## CAST Calpastatin in Macaca fascicularis

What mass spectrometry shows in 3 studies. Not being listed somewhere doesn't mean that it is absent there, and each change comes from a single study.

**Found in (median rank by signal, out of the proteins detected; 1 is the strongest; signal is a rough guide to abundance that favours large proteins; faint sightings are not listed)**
* spinal cord: rank 810 of 5200 (1 study)
* cerebral cortex: rank 1800 of 5300 (1 study)
* sperm: rank 1000 of 1500 (1 study)

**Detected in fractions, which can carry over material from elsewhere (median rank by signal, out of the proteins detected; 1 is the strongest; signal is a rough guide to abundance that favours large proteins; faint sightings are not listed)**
* cerebral cortex, synaptosomes: rank 660 of 7900 (1 study)